TG 53:4

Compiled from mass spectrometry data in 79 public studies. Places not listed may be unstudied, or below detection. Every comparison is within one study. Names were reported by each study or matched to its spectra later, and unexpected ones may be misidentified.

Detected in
- blood plasma (Homo sapiens) | 13 studies
- blood serum (Homo sapiens) | 7 studies
- liver (Mus musculus) | 7 studies
- blood plasma (Rattus norvegicus) | 4 studies
- subcutaneous adipose tissue (Homo sapiens) | 3 studies
- blood plasma (Mus musculus) | 3 studies
- sciatic nerve (Mus musculus) | 3 studies
- visceral adipose tissue (Homo sapiens) | 2 studies
- Huh-7 Lok cells (Homo sapiens) | 2 studies
- liver (Homo sapiens) | 2 studies
- heart (Mus musculus) | 2 studies
- skeletal muscle (Mus musculus) | 2 studies
- lung airways (Mus musculus) | 2 studies
- liver (Rattus norvegicus) | 2 studies
- eggs (Aedes albopictus) | 1 study
- bulb (Allium sativum) | 1 study
- seed (Arabidopsis thaliana) | 1 study
- blood plasma (Bos taurus) | 1 study
- follicular fluid (Bos taurus) | 1 study
- duodenum (Canis lupus familiaris) | 1 study
- ileum (Canis lupus familiaris) | 1 study
- adipocytes (Homo sapiens) | 1 study
- Huh7 cells (Homo sapiens) | 1 study
- GSC 8-11 cells (Homo sapiens) | 1 study
- pancreatic cyst fluid (Homo sapiens) | 1 study
- skeletal muscle (Homo sapiens) | 1 study
- muscle (Homo sapiens) | 1 study
- K562 cells (Homo sapiens) | 1 study
- tongue (Homo sapiens) | 1 study
- CD4+ T cells (Homo sapiens) | 1 study
- breast milk (Homo sapiens) | 1 study
- prostate (Homo sapiens) | 1 study
- stool (Homo sapiens) | 1 study
- aortic valve (Homo sapiens) | 1 study
- Hep3B cells (Homo sapiens) | 1 study
- juvenile whole animal (Metacarcinus magister) | 1 study
- cecal contents (Mus musculus) | 1 study
- distal small intestine (Mus musculus) | 1 study
- dorsal root ganglion (Mus musculus) | 1 study
- macrophages (Mus musculus) | 1 study
- epididymal adipose tissue (Mus musculus) | 1 study
- cecum (Mus musculus) | 1 study
- cecum (Mus musculus with Bacteroides thetaiotaomicron) | 1 study
- kidney (Mus musculus) | 1 study
- blood serum (Mus musculus) | 1 study
- blood serum (Mus musculus with Toxoplasma gondii) | 1 study
- inguinal adipose tissue (Mus musculus) | 1 study
- perigonadal adipose tissue (Mus musculus) | 1 study
- MC38 tumor (Mus musculus) | 1 study
- visceral adipose tissue (Mus musculus) | 1 study
- cerebral cortex (Mus musculus) | 1 study
- feces (Mus musculus) | 1 study
- supraspinatus muscle (Rattus norvegicus) | 1 study
- distal colon (Rattus norvegicus) | 1 study
- colon (Rattus norvegicus) | 1 study
- intestinal neoplasm (Rattus norvegicus) | 1 study
- blood serum (Rattus norvegicus) | 1 study
- gastrocnemius muscle (Rattus norvegicus) | 1 study
- heart (Rattus norvegicus) | 1 study
- kidney (Rattus norvegicus) | 1 study
- lung (Rattus norvegicus) | 1 study
- fruit (Solanum lycopersicum) | 1 study

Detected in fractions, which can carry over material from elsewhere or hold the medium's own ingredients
- culture medium (Homo sapiens) | 1 study
- blood plasma, HDL (Homo sapiens) | 1 study

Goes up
- plasma of 36-week-old non-obese diabetic (NOD) mice | diabetic (type 1 diabetes) vs non-diabetic | 2.6-fold (n=30)
- blood plasma of mice | db/db diabetic vs db/m control | 2.4-fold (n=5)
- blood plasma of rats fed a high-fat diet | after meal vs before meal, high-fat diet | 1.8-fold (n=10)
- dorsal root ganglia of male C57BL/6 mice | high-fat diet vs control diet, at 16 weeks | 6.8-fold (n=10)
- dorsal root ganglia of male C57BL/6 mice | high-fat diet vs control diet, at 24 weeks | 5.6-fold (n=10)
- human Hep3B cells expressing wild-type PNPLA3 | oleic acid (24 h) vs basal medium, in wild-type PNPLA3 cells | 1.8-fold (n=12)
- human Hep3B cells expressing PNPLA3(I148M) | oleic acid (24 h) vs basal medium, in PNPLA3(I148M) cells | 1.9-fold (n=12)
- liver of female humanized PPARa mice | PFOA vs vehicle | 2.1-fold (n=6)
- liver of male humanized PPARa mice | PFOA vs vehicle | 3.5-fold (n=5)
- liver of adult male C57BL/6 mice | maternal high-fat diet vs maternal control diet, offspring on control diet | 4-fold (n=5)
- liver of adult male C57BL/6 mice | high-fat diet for mother and offspring vs control diet for both | 11-fold (n=4)
- subcutaneous white adipose tissue pools from humans | obese vs lean, subcutaneous depot | 1.8-fold (n=3)

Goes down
- plasma of female mice with experimental autoimmune encephalomyelitis | lauric acid-rich diet vs normal chow, both with vehicle | 3.8-fold (n=9)
- dorsal root ganglia of male C57BL/6 mice | diet reversal to 10% fat vs continued high-fat diet, at 24 weeks | 3.3-fold (n=10)
- dorsal root ganglia of male C57BL/6 mice | diet reversal to 10% fat vs continued high-fat diet, both with streptozotocin, at 24 weeks | 3.1-fold (n=10)
- heart of adult male F344 rats | 8 weeks of endurance training vs sedentary control | 1.8-fold (n=5)
- liver of adult male C57BL/6 mice | macrophage Hif1a knockout vs wild type, maternal high-fat diet and control diet for offspring | 4.7-fold (n=5)
- microdissected lung airways of adult male BALB/c mice | house dust mite sensitization vs saline, filtered air | 1.9-fold (n=8)